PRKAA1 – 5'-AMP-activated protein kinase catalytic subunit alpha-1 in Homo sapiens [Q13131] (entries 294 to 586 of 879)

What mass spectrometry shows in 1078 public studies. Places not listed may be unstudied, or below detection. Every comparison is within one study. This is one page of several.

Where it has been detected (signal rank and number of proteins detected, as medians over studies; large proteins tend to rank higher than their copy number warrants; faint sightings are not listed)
glomerulus  no. 1400 of 2900 (2 studies, 1200 to 1700)
UM-UC-3 cells  no. 1700 of 4100 (2 studies, 1500 to 1900)
HFF-1 cells  no. 1800 of 4700 (4 studies, 1200 to 2000)
OV81.2 cells  no. 2200 of 7200 (1 study)
RD cells  no. 2300 of 7700 (2 studies)
skin tumor  no. 2100 of 6500 (1 study)
SET-2 cells  no. 2000 of 5900 (1 study)
myoblasts (Homo sapiens with Zika virus)  no. 1500 of 3300 (1 study)
urothelial tumor cells  no. 1600 of 3700 (1 study)
MOLT-4 cells  no. 2000 of 5600 (2 studies, 1700 to 2200)
MIA PaCa-2 cells  no. 2000 of 6100 (9 studies, middle half 1900 to 2800)
brain endothelial cells  no. 2400 of 8500 (1 study)
DKFZ-BT40 cells  no. 2000 of 5600 (1 study)
RS4;11 cells  no. 2000 of 5800 (1 study)
pancreatic stroma  no. 1900 of 5300 (1 study)
A549 cells (Homo sapiens with Influenza A virus)  no. 2200 of 7100 (4 studies, 1100 to 2400)
low-density neutrophils  no. 1500 of 3200 (1 study)
A375 cells  no. 2100 of 6000 (13 studies, middle half 2000 to 2400)
LNCaP AI cells  no. 2200 of 6700 (1 study)
mature monocyte-derived dendritic cells (Homo sapiens with human herpesvirus 1)  no. 1600 of 3800 (1 study)
carotid atherosclerotic plaque  no. 1800 of 4400 (1 study)
perirhinal cortex  no. 1900 of 4900 (1 study)
cultured breast cell line  no. 2200 of 6900 (1 study)
Calu-3 cells  no. 2300 of 7400 (2 studies, 1700 to 2900)
lung  no. 1800 of 4700 (7 studies, 1200 to 2400)
lung tumor  no. 1900 of 4700 (5 studies, 1500 to 2600)
Tig120 fibroblasts  no. 1600 of 3500 (1 study)
hippocampus  no. 1900 of 4800 (3 studies, 1800 to 3000)
RT-112 cells  no. 1400 of 2600 (2 studies, 1200 to 1500)
cardiac organoids  no. 2000 of 5200 (2 studies, 1700 to 2200)
hepatic stellate cells  no. 2200 of 6400 (1 study)
cancer cell lines  no. 2200 of 6900 (2 studies, 1200 to 3300)
pleura  no. 2000 of 5500 (1 study)
LN-18 cells  no. 1300 of 2300 (1 study)
endothelial cells  no. 1800 of 4300 (1 study)
SIG-M5 cells  no. 2100 of 5800 (1 study)
temporal cortex  no. 1900 of 4800 (2 studies, 1600 to 2100)
pelvis  no. 2000 of 5400 (1 study)
ERα-CALUX cells  no. 1900 of 4700 (1 study)
white matter  no. 2000 of 5200 (2 studies, 1800 to 2200)
Huh7 cells (Homo sapiens with SARS coronavirus)  no. 2200 of 6500 (1 study)
ileum  no. 1600 of 3500 (1 study)
22Rv1 cells  no. 2000 of 5200 (7 studies, 1600 to 3000)
aortic endothelial cells  no. 2100 of 6100 (2 studies, 1800 to 2400)
EA.hy926 cells  no. 2400 of 7900 (2 studies, 1800 to 3100)
pelvis bone marrow  no. 2000 of 5500 (1 study)
myoblasts  no. 1400 of 2700 (2 studies, 1400 to 1500)
entorhinal cortex  no. 1900 of 4800 (1 study)
JHOC-5 cells  no. 2300 of 6900 (2 studies, 1400 to 3200)
HEK293 cells  no. 2200 of 6600 (37 studies, middle half 1900 to 2700)
naive T cells  no. 2000 of 5400 (1 study)
choroid plexus organoids  no. 2200 of 6300 (1 study)
NALM-6 cells  no. 2500 of 8100 (1 study)
induced neurons  no. 2300 of 6700 (4 studies, 1800 to 3300)
ML-2 cells  no. 2100 of 5800 (1 study)
SUM159PT cells  no. 2100 of 5600 (5 studies, 1300 to 3400)
U937 cells  no. 2100 of 5800 (5 studies, 1600 to 2800)
U251 cells  no. 2100 of 5400 (3 studies, 1500 to 2500)
UPMM2 cells  no. 1500 of 3000 (1 study)
A375R cells  no. 2100 of 5600 (1 study)
Huh7 cells (Homo sapiens with MERS coronavirus)  no. 2300 of 6900 (1 study)
iPSC-derived cardiomyocytes  no. 1900 of 4600 (6 studies, 1600 to 3400)
RKO cells  no. 2100 of 5600 (8 studies, middle half 1900 to 2300)
peripheral blood mononuclear cells  no. 2200 of 6100 (4 studies, 1200 to 2300)
liver sinusoidal endothelial cells  no. 2300 of 6800 (1 study)
NCI-H838 cells  no. 1600 of 3100 (1 study)
RD cells (Homo sapiens with Enterovirus A71)  no. 1400 of 2600 (1 study)
iPSC-derived neuronal cells  no. 2500 of 7600 (1 study)
lung alveoli  no. 1200 of 1700 (1 study)
uterine fluid  no. 1400 of 2400 (1 study)
microglia  no. 2400 of 7200 (1 study)
Caco-2 cells (Homo sapiens with Severe acute respiratory syndrome coronavirus 2)  no. 2000 of 5100 (4 studies, 1300 to 2300)
H460 cells  no. 2300 of 6500 (1 study)
KG-1a cells  no. 2200 of 6000 (1 study)
RPE1 cells  no. 1900 of 4600 (3 studies, 1800 to 2100)
T47D cells  no. 2000 of 4800 (7 studies, 1500 to 2800)
AML cells  no. 2200 of 5800 (4 studies, 1600 to 2900)
subcutaneous adipose tissue  no. 2000 of 4800 (2 studies, 1700 to 2300)
MOLM-13 cells  no. 2200 of 5800 (3 studies, 1400 to 2300)
Merkel cell carcinoma xenograft tumor (Homo sapiens with Mus musculus)  no. 3000 of 11000 (1 study)
K029A cells  no. 2300 of 6600 (1 study)
PLB-985 cells  no. 2200 of 5900 (1 study)
pancreatic islets  no. 2000 of 4700 (3 studies, 1100 to 2000)
astrocytes  no. 1800 of 4000 (3 studies, 1200 to 2100)
QH cells  no. 1700 of 3500 (1 study)
WM239A cells  no. 2400 of 7200 (1 study)
glioblastoma tumor  no. 1600 of 3100 (1 study)
chronic lymphocytic leukemia cells  no. 1800 of 3800 (3 studies, 1700 to 2200)
colon  no. 1900 of 4400 (6 studies, 1200 to 2900)
BT-20 cells  no. 2200 of 6000 (2 studies, 2200 to 2300)
adrenal medulla  no. 1400 of 2400 (1 study)
A2780 cells  no. 2500 of 7300 (3 studies, 1700 to 4000)
HEL cells  no. 2200 of 5500 (1 study)
gastric cancer cell lines  no. 2500 of 7500 (1 study)
WI-38 cells  no. 1500 of 2500 (1 study)
THP-1 cells  no. 2100 of 5100 (15 studies, middle half 1400 to 2500)
keratinocytes  no. 1800 of 4000 (5 studies, 1400 to 2100)
anterior lens capsule  no. 2200 of 5500 (1 study)
granulosa cells  no. 2100 of 5200 (2 studies)
bone marrow mesenchymal progenitor cells  no. 1700 of 3500 (1 study)
HK-2 cells  no. 2000 of 4600 (2 studies, 1100 to 2900)
visceral adipose tissue  no. 1500 of 2500 (1 study)
parietal cortex  no. 1800 of 3700 (1 study)
OCI-Ly1 cells  no. 2600 of 7900 (1 study)
HFFF2 cells (Homo sapiens with Human betaherpesvirus 5)  no. 2400 of 6800 (1 study)
KYSE-270 cells  no. 2700 of 8300 (1 study)
CD8+ CAR-T cells  no. 2400 of 6400 (1 study)
HUVEC  no. 2400 of 6500 (5 studies, 1500 to 3000)
HepaRG cells  no. 1400 of 2200 (3 studies, 960 to 1500)
A431 cells  no. 2600 of 7900 (3 studies, 2200 to 3400)
Huh7 cells  no. 2600 of 7500 (8 studies, middle half 2300 to 3200)
left atrial appendage  no. 1400 of 2200 (1 study)
PL-21 cells  no. 2200 of 5700 (1 study)
NBL-S cells  no. 1800 of 3900 (1 study)
iPSC-derived macrophages  no. 2000 of 4500 (4 studies, 1300 to 3400)
OMM2.5 cells  no. 1700 of 3400 (1 study)
pancreatic tumor epithelium  no. 1700 of 3200 (1 study)
left atrium  no. 2200 of 5300 (1 study)
podocytes  no. 1500 of 2700 (2 studies, 1300 to 1800)
KG-1 cells  no. 2300 of 6000 (1 study)
SW620 cells  no. 2400 of 6700 (4 studies, 2400 to 2800)
THP-1 macrophages (Homo sapiens with Vaccinia virus)  no. 2500 of 7200 (1 study)
RERF-LC-KJ cells  no. 1700 of 3300 (1 study)
medulloblastoma  no. 2600 of 7700 (2 studies, 1800 to 3400)
SGBS preadipocytes  no. 1500 of 2600 (1 study)
HFF-1 cells (Homo sapiens with Human betaherpesvirus 5)  no. 2100 of 5100 (1 study)
DKFZ-BT66 cells  no. 2300 of 5700 (1 study)
CFPAC-1 cells  no. 1400 of 2300 (1 study)
HLE-B3 cells  no. 2000 of 4600 (1 study)
HT-1080 cells  no. 2400 of 6600 (4 studies, 2200 to 3800)
brown adipocytes  no. 1700 of 3100 (1 study)
umbilical vein endothelial cells  no. 2200 of 5500 (4 studies, 1600 to 2700)
IMR-90 cells  no. 2600 of 7500 (1 study)
MO3.13 cells  no. 1700 of 3200 (1 study)
myospheres  no. 1500 of 2500 (1 study)
ACH-3P cells  no. 1500 of 2600 (1 study)
coronary artery smooth muscle cells  no. 1800 of 3600 (2 studies, 1800 to 1900)
paraganglioma  no. 1800 of 3500 (1 study)
iPSC-derived astrocytes  no. 2500 of 6800 (4 studies, 1800 to 3600)
meninges  no. 1700 of 3100 (1 study)
thymus  no. 1700 of 3100 (1 study)
BT-474 cells  no. 2300 of 5800 (4 studies, 1900 to 3200)
prostate cancer organoids  no. 2600 of 7100 (1 study)
MCF10A cells  no. 2400 of 6300 (7 studies, 860 to 4200)
brain  no. 2100 of 4700 (5 studies, 1200 to 2500)
kidney cortex  no. 2100 of 4600 (2 studies, 2000 to 2200)
EOL-1 cells  no. 2300 of 5900 (1 study)
MV4-11 cells  no. 2400 of 6300 (6 studies, 1800 to 2800)
LS174T cells  no. 2100 of 4700 (2 studies, 2100 to 2200)
right atrium  no. 2200 of 5200 (2 studies, 2000 to 2400)
pancreatic cancer cells  no. 2600 of 7000 (2 studies, 2300 to 2800)
cultured cancer cells  no. 2800 of 8300 (1 study)
astrocytes (Homo sapiens with Severe acute respiratory syndrome coronavirus 2)  no. 2300 of 5600 (1 study)
colorectal tumor  no. 2200 of 5100 (4 studies, 1600 to 2600)
kidney organoids  no. 1900 of 3800 (2 studies, 1900 to 2000)
SK-MEL-2 cells  no. 2500 of 6600 (1 study)
macrophages  no. 1900 of 3600 (2 studies, 1300 to 2500)
U1 cells (Homo sapiens with Human immunodeficiency virus 1)  no. 2500 of 6400 (1 study)
NCI-H292 cells  no. 1400 of 2000 (1 study)
A431/CCKBR cells  no. 1800 of 3500 (1 study)
SeAx cells  no. 1800 of 3500 (1 study)
lung microvascular endothelial cells  no. 2100 of 4600 (1 study)
monocytes  no. 1900 of 3900 (1 study)
pancreatic duct-like organoids  no. 2200 of 5200 (2 studies, 1800 to 2700)
SK-MEL-239 cells  no. 2100 of 4700 (1 study)
premotor cortex  no. 1900 of 3700 (1 study)
Ramos cells  no. 2300 of 5500 (4 studies, 1600 to 2800)
JJN-3 cells  no. 2900 of 8400 (1 study)
AMO-1 cells  no. 2000 of 3900 (2 studies, 1600 to 2300)
SK-MEL-147 cells  no. 2800 of 8000 (1 study)
occipital cortex  no. 1900 of 3800 (1 study)
HCT116 cells  no. 2400 of 6000 (23 studies, middle half 2200 to 2900)
tonsil  no. 2200 of 5000 (1 study)
skin  no. 2000 of 4200 (6 studies, 1200 to 3400)
OE19 cells  no. 1800 of 3200 (1 study)
Flp-In T-REx 293 cells  no. 2900 of 8300 (1 study)
SUIT-2 cells  no. 1600 of 2500 (1 study)
foreskin fibroblasts  no. 1700 of 3000 (3 studies, 1300 to 1700)
trophectoderm-like cells  no. 2900 of 8600 (1 study)
colon mucosa  no. 1900 of 3700 (4 studies, 1500 to 2100)
LPS141 cells  no. 2600 of 6600 (1 study)
hippocampal graft (Homo sapiens with Mus musculus)  no. 2800 of 7600 (1 study)
A549 cells (Homo sapiens with Severe acute respiratory syndrome coronavirus 2)  no. 2100 of 4500 (3 studies, 1700 to 2300)
A549 cells (Homo sapiens with Human adenovirus C serotype 5)  no. 2400 of 5600 (1 study)
rectal cancer  no. 2000 of 4000 (1 study)
mature monocyte-derived dendritic cells  no. 2000 of 3800 (1 study)
SD-1 cells  no. 2400 of 5700 (1 study)
diffuse intrinsic pontine glioma cells  no. 1600 of 2600 (1 study)
left ventricle  no. 2400 of 5600 (4 studies, 1200 to 3300)
HMC3 cells  no. 2900 of 8100 (2 studies, 2700 to 3100)
hTERT RPE-1 cells  no. 2800 of 7800 (2 studies, 2100 to 3600)
RPTEC/TERT1 cells  no. 1900 of 3300 (2 studies, 1800 to 1900)
LGG275 astrocytoma cells  no. 2300 of 5300 (1 study)
monocyte-derived macrophages  no. 2400 of 5700 (6 studies, 2100 to 4400)
cerebellum  no. 2000 of 3700 (5 studies, 1100 to 2300)
hematopoietic stem cells  no. 1900 of 3500 (1 study)
urinary bladder  no. 2200 of 4600 (1 study)
T cells  no. 2200 of 4800 (4 studies, 1900 to 2500)
olfactory neuroepithelial cells  no. 1800 of 2900 (1 study)
ReN-derived astrocytes  no. 1600 of 2300 (1 study)
HMEC-1 cells  no. 1900 of 3300 (1 study)
blood  no. 1900 of 3400 (1 study)
SW480 cells  no. 2700 of 6900 (7 studies, 1800 to 3600)
skull  no. 2100 of 4200 (2 studies, 1700 to 2500)
aortic valve  no. 2000 of 3800 (1 study)
skull bone marrow  no. 2200 of 4300 (1 study)
trophectoderm stem cells  no. 1800 of 3000 (1 study)
femoral artery  no. 2000 of 3600 (1 study)
CD4+CCR6+ T cells  no. 2300 of 5000 (1 study)
NCI-H1975 cells  no. 2400 of 5500 (2 studies, 2000 to 2900)
Flp-In 293 cells  no. 2900 of 7700 (1 study)
H226 cells  no. 1800 of 3100 (1 study)
vertebra  no. 2500 of 5700 (1 study)
CHLA-266 cells  no. 1700 of 2700 (1 study)
THP-1 macrophages  no. 2400 of 5200 (6 studies, 1800 to 2700)
intermediate monocytes  no. 2100 of 4100 (1 study)
astrocytes (Homo sapiens with Human immunodeficiency virus 1 with Severe acute respiratory syndrome coronavirus 2)  no. 2500 of 5600 (1 study)
MM.1S cells  no. 2500 of 5900 (7 studies, 2100 to 3700)
MelJuSo cells  no. 2400 of 5000 (2 studies, 2000 to 2800)
iPSC-derived endothelial cells  no. 2700 of 6700 (1 study)
HFF-1 cells (Homo sapiens with Monkeypox virus)  no. 1800 of 3000 (1 study)
neural stem cells  no. 3100 of 8400 (2 studies, 2800 to 3300)
internal thoracic artery endothelial cells  no. 1800 of 3000 (1 study)
T2 cells  no. 2300 of 4700 (1 study)
coronary artery endothelial cells  no. 2300 of 4800 (2 studies, 1600 to 3000)
olfactory mucosa  no. 1900 of 3300 (1 study)
RPMI-8226 cells  no. 2600 of 6200 (2 studies, 1900 to 3400)
LNCaP cells  no. 2700 of 6300 (5 studies, 1800 to 3400)
dermal lymphatic endothelial cells  no. 2300 of 4600 (1 study)
induced hepatocytes  no. 2600 of 5900 (1 study)
skeletal muscle  no. 2000 of 3600 (4 studies, 870 to 2600)
MCF7-TR cells  no. 1900 of 3100 (1 study)
brain organoids (Homo sapiens with Oropouche virus)  no. 2500 of 5200 (1 study)
KBM-7 cells  no. 2900 of 7500 (1 study)
bronchoalveolar lavage fluid  no. 2300 of 4600 (1 study)
heart left ventricle  no. 2800 of 6800 (2 studies, 2700 to 2900)
HepG2 cells  no. 2800 of 7000 (16 studies, middle half 2500 to 3300)
OE33 cells  no. 2300 of 4600 (2 studies, 1500 to 3100)
breast tumor  no. 2300 of 4600 (5 studies, 1400 to 2700)
cytotrophoblast progenitor cells  no. 1800 of 2900 (1 study)
DLD-1 cells  no. 2300 of 4600 (7 studies, 1600 to 2700)
SCC13 cells  no. 2200 of 4400 (1 study)
heart  no. 2200 of 4200 (3 studies, 1700 to 2300)
bile duct  no. 2300 of 4600 (1 study)
Kasumi-1 cells  no. 2300 of 4500 (3 studies, 1800 to 2400)
OCI-AML3 cells  no. 2300 of 4300 (3 studies, 2000 to 2800)
LP-1 cells  no. 3100 of 8100 (1 study)
Ewing sarcoma xenograft tumors (Homo sapiens with Mus musculus)  no. 2600 of 5600 (1 study)
high-grade glioma  no. 2000 of 3500 (2 studies, 1500 to 2600)
SK-N-BE(2) cells  no. 2800 of 6600 (2 studies, 2400 to 3300)
mature monocyte-derived dendritic cells (Homo sapiens with human herpesvirus 2)  no. 2200 of 3800 (1 study)
sperm  no. 2500 of 5000 (5 studies, 1200 to 3000)
Patu-T cells  no. 1900 of 2800 (1 study)
cardiac microtissue  no. 2000 of 3300 (1 study)
myocardium  no. 1900 of 2800 (1 study)
monocyte-derived mature dendritic cells (Homo sapiens with Human alphaherpesvirus 1)  no. 2200 of 3900 (1 study)
UPMM3 cells  no. 2000 of 3200 (1 study)
testis  no. 2700 of 5700 (1 study)
PeTa cells  no. 2100 of 3700 (1 study)
HCT-15 cells  no. 2700 of 5900 (2 studies, 1600 to 3800)
HAP1 cells  no. 3000 of 7100 (9 studies, middle half 2800 to 3200)
SQ20B cells  no. 2000 of 3200 (1 study)
induced regulatory T cells  no. 2100 of 3500 (1 study)
OV231 cells  no. 3000 of 7200 (1 study)
monocyte-derived mature dendritic cells  no. 2200 of 3900 (1 study)
C-28/I2 cells  no. 2200 of 3800 (1 study)
iPSC-derived cardiac cells  no. 3000 of 6800 (1 study)
LN-229 cells  no. 1900 of 2900 (1 study)
hESC-derived organoids  no. 3000 of 7200 (1 study)
tumor pericytes  no. 2700 of 5600 (1 study)
SKM-1 cells  no. 2800 of 6000 (1 study)
monocyte-derived mature dendritic cells (Homo sapiens with Human alphaherpesvirus 2)  no. 2300 of 3900 (1 study)
neural progenitor cells  no. 3100 of 7300 (3 studies, 2700 to 3200)
activated CD4+ T cells  no. 2100 of 3400 (1 study)
SCC61 cells  no. 2100 of 3300 (1 study)
telencephalic organoids  no. 2800 of 5900 (1 study)
MUTZ-3 cells  no. 2400 of 4200 (1 study)
HEK293T cells  no. 2900 of 6300 (27 studies, middle half 2300 to 3200)
skeletal muscle myotubes  no. 2100 of 3400 (2 studies, 2000 to 2300)
pluripotent stem cell-derived neurons  no. 2300 of 4100 (1 study)
AML blasts  no. 2600 of 5000 (1 study)
Mono-Mac-6 cells  no. 2900 of 6000 (1 study)
ME-1 cells  no. 2800 of 5800 (1 study)
placental villi (Homo sapiens with Zika virus)  no. 2100 of 3200 (1 study)
myotubes  no. 2200 of 3500 (2 studies, 1400 to 2900)
trophoblast stem cells  no. 2700 of 5200 (2 studies, 2100 to 3200)
MM6 cells  no. 2900 of 5900 (1 study)
143B cells  no. 2500 of 4500 (1 study)
neuroepithelial stem cells  no. 2100 of 3200 (1 study)
placental villi  no. 2100 of 3200 (1 study)
H4 neuroglioma cells  no. 2200 of 3500 (1 study)
naive pluripotent stem cells  no. 2500 of 4300 (1 study)
peripheral blood leukemia cells  no. 2800 of 5600 (3 studies, 2300 to 3100)